**Bos taurus PRPSAP2 Phosphoribosyl pyrophosphate synthase-associated protein 2**

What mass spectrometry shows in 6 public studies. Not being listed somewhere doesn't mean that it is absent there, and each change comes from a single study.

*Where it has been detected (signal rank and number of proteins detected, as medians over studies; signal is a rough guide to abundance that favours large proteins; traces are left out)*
  myoblasts — #900 of 4800 (1 study)
  anterior pituitary — #1500 of 3800 (1 study)
  kidney — #2000 of 5200 (1 study)
  testis — #2100 of 4400 (1 study)
  granulosa cells — #2100 of 4100 (1 study)
  arcuate nucleus — #2200 of 4300 (1 study)